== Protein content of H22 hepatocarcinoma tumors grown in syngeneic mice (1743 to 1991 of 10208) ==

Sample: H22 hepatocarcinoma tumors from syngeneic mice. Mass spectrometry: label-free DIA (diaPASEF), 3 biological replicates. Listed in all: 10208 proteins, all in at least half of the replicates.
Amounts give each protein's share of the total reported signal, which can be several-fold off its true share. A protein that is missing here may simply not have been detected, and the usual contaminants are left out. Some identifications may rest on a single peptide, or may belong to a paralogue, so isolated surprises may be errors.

* Ppih Peptidyl-prolyl cis-trans isomerase H [Q9D868] [79 ppm]
* Upp1 Uridine phosphorylase 1 [P52624] [79 ppm]
* Lmf2 Lipase maturation factor 2 [Q8C3X8] [79 ppm]
* Bax Apoptosis regulator BAX [Q07813] [79 ppm]
* Ube2v2 Ubiquitin-conjugating enzyme E2 variant 2 [Q9D2M8] [79 ppm]
* Adar Double-stranded RNA-specific adenosine deaminase [Q99MU3] [79 ppm]
* Nudcd1 NudC domain-containing protein 1 [Q6PIP5] [79 ppm]
* Dctn5 Dynactin subunit 5 [Q9QZB9] [78 ppm]
* Exosc6 Exosome complex component MTR3 [Q8BTW3] [78 ppm]
* Afg3l1 Mitochondrial inner membrane m-AAA protease component AFG3L1 [Q920A7] [78 ppm]
* Dnaja4 DnaJ homolog subfamily A member 4 [Q9JMC3] [78 ppm]
* Fam210a Protein FAM210A [Q8BGY7] [78 ppm]
* Pdlim7 PDZ and LIM domain protein 7 [Q3TJD7] [78 ppm]
* Coasy Bifunctional coenzyme A synthase [Q9DBL7] [78 ppm]
* Adipoq Adiponectin [Q60994] [78 ppm]
* Oxsr1 Serine/threonine-protein kinase OSR1 [Q6P9R2] [78 ppm]
* Nod2 Nucleotide-binding oligomerization domain-containing protein 2 [Q8K3Z0] [78 ppm]
* Ralb Ras-related protein Ral-B [Q9JIW9] [78 ppm]
* Aldh3a2 Aldehyde dehydrogenase family 3 member A2 [P47740] [78 ppm]
* Mta3 Metastasis-associated protein MTA3 [Q924K8] [78 ppm]
* Ifitm2 Interferon-induced transmembrane protein 2 [Q99J93] [78 ppm]
* Mtnd1 NADH-ubiquinone oxidoreductase chain 1 [P03888] [78 ppm]
* Mavs Mitochondrial antiviral-signaling protein [Q8VCF0] [78 ppm]
* Clint1 Clathrin interactor 1 [Q99KN9] [78 ppm]
* Sf3a2 Splicing factor 3A subunit 2 [Q62203] [78 ppm]
* Rab5b Ras-related protein Rab-5B [P61021] [78 ppm]
* Eif2b5 Translation initiation factor eIF2B subunit epsilon [Q8CHW4] [78 ppm]
* Tiprl TIP41-like protein [Q8BH58] [78 ppm]
* Iigp1 Interferon-inducible GTPase 1 [Q9QZ85] [77 ppm]
* Pds5b Sister chromatid cohesion protein PDS5 homolog B [Q4VA53] [77 ppm]
* Emc7 Endoplasmic reticulum membrane protein complex subunit 7 [Q9EP72] [77 ppm]
* Ahcyl2 Putative adenosylhomocysteinase 3 [Q68FL4] [77 ppm]
* Lsm7 U6 snRNA-associated Sm-like protein LSm7 [Q9CQQ8] [77 ppm]
* Eif4b Eukaryotic translation initiation factor 4B [Q8BGD9] [77 ppm]
* Pdcl3 Phosducin-like protein 3 [Q8BVF2] [77 ppm]
* Stx12 Syntaxin-12 [Q9ER00] [77 ppm]
* Pfas Phosphoribosylformylglycinamidine synthase [Q5SUR0] [77 ppm]
* Ndufb3 NADH dehydrogenase [ubiquinone] 1 beta subcomplex subunit 3 [Q9CQZ6] [77 ppm]
* Snx12 Sorting nexin-12 [O70493] [77 ppm]
* Myl11 Myosin regulatory light chain 11 [P97457] [77 ppm]
* Abcf2 ATP-binding cassette sub-family F member 2 [Q99LE6] [77 ppm]
* Abcb7 Iron-sulfur clusters transporter ABCB7, mitochondrial [Q61102] [77 ppm]
* Rab8b Ras-related protein Rab-8B [P61028] [76 ppm]
* Rdh11 Retinol dehydrogenase 11 [Q9QYF1] [76 ppm]
* Vps25 Vacuolar protein-sorting-associated protein 25 [Q9CQ80] [76 ppm]
* Rnpep Aminopeptidase B [Q8VCT3] [76 ppm]
* Efl1 Elongation factor-like GTPase 1 [Q8C0D5] [76 ppm]
* Ckap5 Cytoskeleton-associated protein 5 [A2AGT5] [76 ppm]
* Tomm40 Mitochondrial import receptor subunit TOM40 homolog [Q9QYA2] [76 ppm]
* Naa25 N-alpha-acetyltransferase 25, NatB auxiliary subunit [Q8BWZ3] [76 ppm]
* Xrn2 5'-3' exoribonuclease 2 [Q9DBR1] [76 ppm]
* Aldh16a1 Aldehyde dehydrogenase family 16 member A1 [Q571I9] [76 ppm]
* Ttc1 Tetratricopeptide repeat protein 1 [Q91Z38] [76 ppm]
* Tcea1 Transcription elongation factor A protein 1 [P10711] [76 ppm]
* Aox3 Aldehyde oxidase 3 [G3X982] [76 ppm]
* Tjp1 Tight junction protein 1 [P39447] [76 ppm]
* F11r Junctional adhesion molecule A [O88792] [76 ppm]
* Gsdmd Gasdermin-D [Q9D8T2] [76 ppm]
* Prc1 Protein regulator of cytokinesis 1 [Q99K43] [76 ppm]
* Cpox Oxygen-dependent coproporphyrinogen-III oxidase, mitochondrial [P36552] [76 ppm]
* H2-DMb1 Class II histocompatibility antigen, M beta 1 chain [P35737] [76 ppm]
* Gorasp2 Golgi reassembly-stacking protein 2 [Q99JX3] [75 ppm]
* Sbds Ribosome maturation protein SBDS [P70122] [75 ppm]
* Rab5a Ras-related protein Rab-5A [Q9CQD1] [75 ppm]
* Lgmn Legumain [O89017] [75 ppm]
* Stxbp1 Syntaxin-binding protein 1 [O08599] [75 ppm]
* Mapk1 Mitogen-activated protein kinase 1 [P63085] [75 ppm]
* Ncf2 Neutrophil cytosol factor 2 [O70145] [75 ppm]
* Uba3 NEDD8-activating enzyme E1 catalytic subunit [Q8C878] [75 ppm]
* Thop1 Thimet oligopeptidase [Q8C1A5] [75 ppm]
* Gfpt1 Glutamine--fructose-6-phosphate aminotransferase [isomerizing] 1 [P47856] [75 ppm]
* Ube2z Ubiquitin-conjugating enzyme E2 Z [Q3UE37] [75 ppm]
* Clptm1 Putative lipid scramblase CLPTM1 [Q8VBZ3] [75 ppm]
* Nup88 Nuclear pore complex protein Nup88 [Q8CEC0] [75 ppm]
* Polr1c DNA-directed RNA polymerases I and III subunit RPAC1 [P52432] [75 ppm]
* Lactb Serine beta-lactamase-like protein LACTB, mitochondrial [Q9EP89] [75 ppm]
* Atp12a Potassium-transporting ATPase alpha chain 2 [Q9Z1W8] [75 ppm]
* Klkb1 Plasma kallikrein [P26262] [75 ppm]
* Trim16 Tripartite motif-containing protein 16 [Q99PP9] [75 ppm]
* Ppp1cb Serine/threonine-protein phosphatase PP1-beta catalytic subunit [P62141] [74 ppm]
* Fcer1g High affinity immunoglobulin epsilon receptor subunit gamma [P20491] [74 ppm]
* P01680 Ig kappa chain V-IV region S107B [74 ppm]
* Phax Phosphorylated adapter RNA export protein [Q9JJT9] [74 ppm]
* Apoo MICOS complex subunit Mic26 [Q9DCZ4] [74 ppm]
* Pcyt2 Ethanolamine-phosphate cytidylyltransferase [Q922E4] [74 ppm]
* Naga Alpha-N-acetylgalactosaminidase [Q9QWR8] [74 ppm]
* Plaa Phospholipase A-2-activating protein [P27612] [74 ppm]
* Ap1s1 AP-1 complex subunit sigma-1A [P61967] [74 ppm]
* Pipox Peroxisomal sarcosine oxidase [Q9D826] [74 ppm]
* Cystm1 Cysteine-rich and transmembrane domain-containing protein 1 [Q8K353] [74 ppm]
* Cers2 Ceramide synthase 2 [Q924Z4] [74 ppm]
* Eno3 Beta-enolase [P21550] [74 ppm]
* Bub1b Mitotic checkpoint serine/threonine-protein kinase BUB1 beta [Q9Z1S0] [74 ppm]
* Pelp1 Proline-, glutamic acid- and leucine-rich protein 1 [Q9DBD5] [74 ppm]
* Rigi Antiviral innate immune response receptor RIG-I [Q6Q899] [74 ppm]
* Lima1 LIM domain and actin-binding protein 1 [Q9ERG0] [74 ppm]
* Myl4 Myosin light chain 4 [P09541] [73 ppm]
* Smc4 Structural maintenance of chromosomes protein 4 [Q8CG47] [73 ppm]
* Galnt1 Polypeptide N-acetylgalactosaminyltransferase 1 [O08912] [73 ppm]
* Bin1 Myc box-dependent-interacting protein 1 [O08539] [73 ppm]
* Sfr1 Swi5-dependent recombination DNA repair protein 1 homolog [Q8BP27] [73 ppm]
* Rbm25 RNA-binding protein 25 [B2RY56] [73 ppm]
* Arsb Arylsulfatase B [P50429] [73 ppm]
* Mpz Myelin protein P0 [P27573] [73 ppm]
* H2bc1 Histone H2B type 1-A [P70696] [73 ppm]
* Npm3 Nucleoplasmin-3 [Q9CPP0] [73 ppm]
* Itih1 Inter-alpha-trypsin inhibitor heavy chain H1 [Q61702] [73 ppm]
* Pdap1 28 kDa heat- and acid-stable phosphoprotein [Q3UHX2] [73 ppm]
* Myo18a Unconventional myosin-XVIIIa [Q9JMH9] [73 ppm]
* Snx15 Sorting nexin-15 [Q91WE1] [73 ppm]
* Bcas2 Pre-mRNA-splicing factor SPF27 [Q9D287] [73 ppm]
* Lrrfip1 Leucine-rich repeat flightless-interacting protein 1 [Q3UZ39] [73 ppm]
* Cul1 Cullin-1 [Q9WTX6] [73 ppm]
* Ripk3 Receptor-interacting serine/threonine-protein kinase 3 [Q9QZL0] [73 ppm]
* Pdcd11 Protein RRP5 homolog [Q6NS46] [73 ppm]
* Gspt1 Eukaryotic peptide chain release factor GTP-binding subunit ERF3A [Q8R050] [72 ppm]
* Ssr2 Translocon-associated protein subunit beta [Q9CPW5] [72 ppm]
* Ubac1 Ubiquitin-associated domain-containing protein 1 [Q8VDI7] [72 ppm]
* Rprd1b Regulation of nuclear pre-mRNA domain-containing protein 1B [Q9CSU0] [72 ppm]
* Acsl3 Fatty acid CoA ligase Acsl3 [Q9CZW4] [72 ppm]
* Xdh Xanthine dehydrogenase/oxidase [Q00519] [72 ppm]
* Rab9a Ras-related protein Rab-9A [Q9R0M6] [72 ppm]
* Cyfip1 Cytoplasmic FMR1-interacting protein 1 [Q7TMB8] [72 ppm]
* Mbnl1 Muscleblind-like protein 1 [Q9JKP5] [72 ppm]
* Ipo9 Importin-9 [Q91YE6] [72 ppm]
* Exosc2 Exosome complex component RRP4 [Q8VBV3] [72 ppm]
* Pak1 Serine/threonine-protein kinase PAK 1 [O88643] [72 ppm]
* Ubr2 E3 ubiquitin-protein ligase UBR2 [Q6WKZ8] [72 ppm]
* Twf2 Twinfilin-2 [Q9Z0P5] [72 ppm]
* Sparc SPARC [P07214] [72 ppm]
* Gnb3 Guanine nucleotide-binding protein G(I)/G(S)/G(T) subunit beta-3 [Q61011] [72 ppm]
* Asap2 Arf-GAP with SH3 domain, ANK repeat and PH domain-containing protein 2 [Q7SIG6] [72 ppm]
* Hexa Beta-hexosaminidase subunit alpha [P29416] [72 ppm]
* Pdhx Pyruvate dehydrogenase protein X component, mitochondrial [Q8BKZ9] [72 ppm]
* Lsm5 U6 snRNA-associated Sm-like protein LSm5 [P62322] [72 ppm]
* Cldn10 Claudin-10 [Q9Z0S6] [72 ppm]
* Ciapin1 Anamorsin [Q8WTY4] [72 ppm]
* Eps8l2 Epidermal growth factor receptor kinase substrate 8-like protein 2 [Q99K30] [71 ppm]
* Srp68 Signal recognition particle subunit SRP68 [Q8BMA6] [71 ppm]
* Hebp1 Heme-binding protein 1 [Q9R257] [71 ppm]
* Dgka Diacylglycerol kinase alpha [O88673] [71 ppm]
* Uqcrq Cytochrome b-c1 complex subunit 8 [Q9CQ69] [71 ppm]
* Ech1 Delta(3,5)-Delta(2,4)-dienoyl-CoA isomerase, mitochondrial [O35459] [71 ppm]
* Xpnpep3 Xaa-Pro aminopeptidase 3 [B7ZMP1] [71 ppm]
* Ndufs7 NADH dehydrogenase [ubiquinone] iron-sulfur protein 7, mitochondrial [Q9DC70] [71 ppm]
* Ifi35 Interferon-induced 35 kDa protein homolog [Q9D8C4] [71 ppm]
* Stag2 Cohesin subunit SA-2 [O35638] [71 ppm]
* Gmds GDP-mannose 4,6 dehydratase [Q8K0C9] [71 ppm]
* P01648 Ig kappa chain V-V region HP 91A3 [71 ppm]
* Ppp1r18 Phostensin [Q8BQ30] [71 ppm]
* Sgta Small glutamine-rich tetratricopeptide repeat-containing protein alpha [Q8BJU0] [71 ppm]
* Sf3b4 Splicing factor 3B subunit 4 [Q8QZY9] [71 ppm]
* Gusb Beta-glucuronidase [P12265] [71 ppm]
* Bola2 BolA-like protein 2 [Q8BGS2] [71 ppm]
* Pef1 Peflin [Q8BFY6] [70 ppm]
* Bop1 Ribosome biogenesis protein BOP1 [P97452] [70 ppm]
* Mpst 3-mercaptopyruvate sulfurtransferase [Q99J99] [70 ppm]
* Hp1bp3 Heterochromatin protein 1-binding protein 3 [Q3TEA8] [70 ppm]
* Tm4sf1 Transmembrane 4 L6 family member 1 [Q64302] [70 ppm]
* Prkag1 5'-AMP-activated protein kinase subunit gamma-1 [O54950] [70 ppm]
* Srrm1 Serine/arginine repetitive matrix protein 1 [Q52KI8] [70 ppm]
* Ppp4c Serine/threonine-protein phosphatase 4 catalytic subunit [P97470] [70 ppm]
* Numa1 Nuclear mitotic apparatus protein 1 [E9Q7G0] [70 ppm]
* Mospd2 Motile sperm domain-containing protein 2 [Q9CWP6] [70 ppm]
* Nup214 Nuclear pore complex protein Nup214 [Q80U93] [70 ppm]
* Emc6 ER membrane protein complex subunit 6 [Q9CQW0] [70 ppm]
* Galnt7 N-acetylgalactosaminyltransferase 7 [Q80VA0] [70 ppm]
* Gemin5 Gem-associated protein 5 [Q8BX17] [70 ppm]
* Gls Glutaminase kidney isoform, mitochondrial [D3Z7P3] [70 ppm]
* Eci1 Enoyl-CoA delta isomerase 1, mitochondrial [P42125] [69 ppm]
* Slc4a7 Sodium bicarbonate cotransporter 3 [Q8BTY2] [69 ppm]
* Vti1b Vesicle transport through interaction with t-SNAREs homolog 1B [O88384] [69 ppm]
* Ndufb11 NADH dehydrogenase [ubiquinone] 1 beta subcomplex subunit 11, mitochondrial [O09111] [69 ppm]
* Ogt UDP-N-acetylglucosamine--peptide N-acetylglucosaminyltransferase 110 kDa subunit [Q8CGY8] [69 ppm]
* Skic8 Superkiller complex protein 8 [Q9ERF3] [69 ppm]
* Cnot1 CCR4-NOT transcription complex subunit 1 [Q6ZQ08] [69 ppm]
* Rpa3 Replication protein A 14 kDa subunit [Q9CQ71] [69 ppm]
* Cd151 CD151 antigen [O35566] [69 ppm]
* Mtch2 Mitochondrial carrier homolog 2 [Q791V5] [69 ppm]
* Txndc12 Thioredoxin domain-containing protein 12 [Q9CQU0] [69 ppm]
* Larp7 La-related protein 7 [Q05CL8] [69 ppm]
* Rps6ka3 Ribosomal protein S6 kinase alpha-3 [P18654] [69 ppm]
* Pnkp Bifunctional polynucleotide phosphatase/kinase [Q9JLV6] [69 ppm]
* Pex14 Peroxisomal membrane protein PEX14 [Q9R0A0] [69 ppm]
* Prkaa1 5'-AMP-activated protein kinase catalytic subunit alpha-1 [Q5EG47] [69 ppm]
* Emc4 ER membrane protein complex subunit 4 [Q9CZX9] [69 ppm]
* H2-T3 H-2 class I histocompatibility antigen, TLA(B) alpha chain [P14432] [69 ppm]
* Hnrnph2 Heterogeneous nuclear ribonucleoprotein H2 [P70333] [69 ppm]
* Dpysl3 Dihydropyrimidinase-related protein 3 [Q62188] [68 ppm]
* Pycr3 Pyrroline-5-carboxylate reductase 3 [Q9DCC4] [68 ppm]
* Nipsnap2 Protein NipSnap homolog 2 [O55126] [68 ppm]
* Cpsf6 Cleavage and polyadenylation specificity factor subunit 6 [Q6NVF9] [68 ppm]
* P01630 Ig kappa chain V-II region 7S34.1 [68 ppm]
* Tmem214 Transmembrane protein 214 [Q8BM55] [68 ppm]
* Epx Eosinophil peroxidase [P49290] [68 ppm]
* Cstf3 Cleavage stimulation factor subunit 3 [Q99LI7] [68 ppm]
* Pigk GPI-anchor transamidase [Q9CXY9] [68 ppm]
* Ppm1b Protein phosphatase 1B [P36993] [68 ppm]
* Rbx1 E3 ubiquitin-protein ligase RBX1 [P62878] [68 ppm]
* Adam10 Disintegrin and metalloproteinase domain-containing protein 10 [O35598] [68 ppm]
* Pbk Lymphokine-activated killer T-cell-originated protein kinase [Q9JJ78] [68 ppm]
* Baz1b Tyrosine-protein kinase BAZ1B [Q9Z277] [68 ppm]
* Pabpn1 Polyadenylate-binding protein 2 [Q8CCS6] [68 ppm]
* S100a4 Protein S100-A4 [P07091] [68 ppm]
* Ap3d1 AP-3 complex subunit delta-1 [O54774] [68 ppm]
* Pltp Phospholipid transfer protein [P55065] [68 ppm]
* Dnaja3 DnaJ homolog subfamily A member 3, mitochondrial [Q99M87] [68 ppm]
* Cyp20a1 Cytochrome P450 20A1 [Q8BKE6] [68 ppm]
* Wars2 Tryptophan--tRNA ligase, mitochondrial [Q9CYK1] [67 ppm]
* Drg2 Developmentally-regulated GTP-binding protein 2 [Q9QXB9] [67 ppm]
* Psmg2 Proteasome assembly chaperone 2 [Q9EST4] [67 ppm]
* Ubxn7 UBX domain-containing protein 7 [Q6P5G6] [67 ppm]
* Rap2a Ras-related protein Rap-2a [Q80ZJ1] [67 ppm]
* Gbp2 Guanylate-binding protein 2 [Q9Z0E6] [67 ppm]
* Plod1 Procollagen-lysine,2-oxoglutarate 5-dioxygenase 1 [Q9R0E2] [67 ppm]
* Mcam Cell surface glycoprotein MUC18 [Q8R2Y2] [67 ppm]
* Lxn Latexin [P70202] [67 ppm]
* Mep1b Meprin A subunit beta [Q61847] [67 ppm]
* Krt19 Keratin, type I cytoskeletal 19 [P19001] [67 ppm]
* Ndufb1 NADH dehydrogenase [ubiquinone] 1 beta subcomplex subunit 1 [P0DN34] [67 ppm]
* Wnk1 Serine/threonine-protein kinase WNK1 [P83741] [67 ppm]
* Ighg2a Immunoglobulin heavy constant gamma 2A [P01865] [67 ppm]
* Fhl3 Four and a half LIM domains protein 3 [Q9R059] [67 ppm]
* Ghitm Growth hormone-inducible transmembrane protein [Q91VC9] [67 ppm]
* Gng10 Guanine nucleotide-binding protein G(I)/G(S)/G(O) subunit gamma-10 [Q9CXP8] [67 ppm]
* Akap8 A-kinase anchor protein 8 [Q9DBR0] [67 ppm]
* Sart3 Spliceosome associated factor 3, U4/U6 recycling protein [Q9JLI8] [66 ppm]
* Pdxdc1 Pyridoxal-dependent decarboxylase domain-containing protein 1 [Q99K01] [66 ppm]
* Pam16 Mitochondrial import inner membrane translocase subunit TIM16 [Q9CQV1] [66 ppm]
* Ndufaf2 NADH dehydrogenase [ubiquinone] 1 alpha subcomplex assembly factor 2 [Q59J78] [66 ppm]
* Cd5l CD5 antigen-like [Q9QWK4] [66 ppm]
* Tes Testin [P47226] [66 ppm]
* Tmem87a Transmembrane protein 87A [Q8BXN9] [66 ppm]
* Znf207 BUB3-interacting and GLEBS motif-containing protein ZNF207 [Q9JMD0] [66 ppm]
* Gdi1 Rab GDP dissociation inhibitor alpha [P50396] [66 ppm]
* Sptb Spectrin beta chain, erythrocytic [P15508] [66 ppm]
* Utp4 U3 small nucleolar RNA-associated protein 4 homolog [Q8R2N2] [66 ppm]
* Cul4b Cullin-4B [A2A432] [66 ppm]
* Ccdc124 Coiled-coil domain-containing protein 124 [Q9D8X2] [66 ppm]
* Lgals9 Galectin-9 [O08573] [66 ppm]
* Acbd3 Golgi resident protein GCP60 [Q8BMP6] [66 ppm]
* Jchain Immunoglobulin J chain [P01592] [66 ppm]
* Ifi30 Gamma-interferon-inducible lysosomal thiol reductase [Q9ESY9] [66 ppm]
* Ndufa11 NADH dehydrogenase [ubiquinone] 1 alpha subcomplex subunit 11 [Q9D8B4] [66 ppm]
* P2rx4 P2X purinoceptor 4 [Q9JJX6] [66 ppm]
* Ripk1 Receptor-interacting serine/threonine-protein kinase 1 [Q60855] [66 ppm]
* Ndufb6 NADH dehydrogenase [ubiquinone] 1 beta subcomplex subunit 6 [Q3UIU2] [66 ppm]
* Pdcd10 Programmed cell death protein 10 [Q8VE70] [66 ppm]
* Ociad1 OCIA domain-containing protein 1 [Q9CRD0] [66 ppm]